Ras-related protein SEC4 (SEC4), Saccharomyces cerevisiae

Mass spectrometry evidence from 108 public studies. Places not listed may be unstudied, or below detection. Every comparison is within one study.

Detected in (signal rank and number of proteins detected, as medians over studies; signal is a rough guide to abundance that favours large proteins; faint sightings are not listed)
- cultured cells — #530 of 2900 (89 studies, middle half 370 to 760)
- meiotic cells — #630 of 2600 (1 study)
- colonies — #670 of 2500 (1 study)

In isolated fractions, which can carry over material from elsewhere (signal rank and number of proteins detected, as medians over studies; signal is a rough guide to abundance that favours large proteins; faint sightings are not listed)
- cultured cells, ER membranes, Elo3 immunoisolation — #48 of 2100 (1 study)
- cultured cells, vacuolar membrane — #66 of 2600 (1 study)
- cultured cells, carbonate-washed membranes — #140 of 2900 (1 study)
- cultured cells, 12,000 g pellet — #220 of 3600 (1 study)
- cultured cells, 6,000 g pellet — #250 of 4000 (1 study)
- cultured cells, vacuoles — #160 of 1600 (4 studies, 47 to 250)
- cultured cells, ER membranes, Rtn1 immunoisolation — #180 of 1600 (1 study)
- cultured cells, 1,000 g pellet — #300 of 3900 (1 study)
- cultured cells, 3,000 g pellet — #320 of 3900 (1 study)
- cultured cells, 24,000 g pellet — #320 of 3400 (1 study)
- cultured cells, insoluble fraction — #310 of 3000 (2 studies, 300 to 310)
- cultured cells, mitochondria — #330 of 2800 (5 studies, 210 to 480)
- cultured cells, crude membranes — #380 of 3500 (1 study)
- cultured cells, nucleus — #490 of 3300 (1 study)
- cultured cells, soluble fraction — #410 of 1500 (2 studies, 330 to 480)
- cultured cells, 78,000 g pellet — #640 of 2800 (1 study)
- cultured cells, chromatin — #870 of 4000 (1 study)

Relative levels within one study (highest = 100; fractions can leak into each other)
- fractions of cultured cells: ER membranes, Rtn1 immunoisolation 100, carbonate-washed membranes 53, crude membranes 27, whole 15
- fractions of cultured cells: 6,000 g pellet 100, 3,000 g pellet 100, 1,000 g pellet 98, 12,000 g pellet 89, down to cytosol 9

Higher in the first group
- 46 °C for 30 min vs 25 °C, in soluble fraction of Saccharomyces cerevisiae cultures: 2× (n=3)
- atg13 deletion vs wild type, both under nitrogen starvation, in Saccharomyces cerevisiae W303-derived yeast cells: 1.5× (n=3)
- atg13 pho81 double deletion vs wild type, both under nitrogen starvation, in Saccharomyces cerevisiae W303-derived yeast cells: 1.6× (n=3)

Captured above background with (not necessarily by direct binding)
- Mic60-PA pull-down vs untagged wild-type control, in Protein A affinity purifications from Saccharomyces cerevisiae mitochondria: 2.4× (n=4)
- Phb2-FLAG pull-down vs untagged wild-type control, LDS elution, in anti-FLAG pull-downs from lysed mitochondria of Saccharomyces cerevisiae: 2.8× (n=3)
- intermembrane space APEX vs no APEX, wild type, in streptavidin pull-downs of biotinylated proteins from isolated mitochondria of Saccharomyces cerevisiae: quantified only in WT IMS-APEX (n=4)

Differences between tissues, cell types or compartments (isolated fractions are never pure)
- pellet vs supernatant fraction, unstressed, in high-speed sedimentation fractions of cross-linked lysate of Saccharomyces cerevisiae cells expressing Myc-tagged Tpk3: 1.7× lower (n=3)
- Elo3-isolated ER membranes vs whole cell lysate, in Saccharomyces cerevisiae cells expressing Elo3 bait grown in SCD complete medium: 9.7× higher (n=3)
- Rtn1-isolated ER membranes vs whole cell lysate, in Saccharomyces cerevisiae cells expressing Rtn1 bait grown in SCD complete medium: 8.5× higher (n=3)

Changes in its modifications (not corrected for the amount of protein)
- S11 phosphorylation (P07560): 8 days of starvation vs exponential growth, both untreated, in Saccharomyces cerevisiae cells grown in SD medium: quantified only in exponential untreated (n=3)
- S11 phosphorylation (P07560): heat shock vs exponential growth, both untreated, in Saccharomyces cerevisiae cells grown in SD medium: 7.2× lower (n=3)
- S201 phosphorylation (P07560): starvation vs exponential growth, in Saccharomyces cerevisiae BY4741 cells: 4× lower (n=2)
- S204 phosphorylation (P07560): starvation vs exponential growth, in Saccharomyces cerevisiae BY4741 cells: 9.7× lower (n=2)
- S8 phosphorylation (P07560): 8 days of starvation vs exponential growth, both untreated, in Saccharomyces cerevisiae cells grown in SD medium: quantified only in exponential untreated (n=3)
- S8 phosphorylation (P07560): heat shock vs exponential growth, both untreated, in Saccharomyces cerevisiae cells grown in SD medium: 4.6× lower (n=3)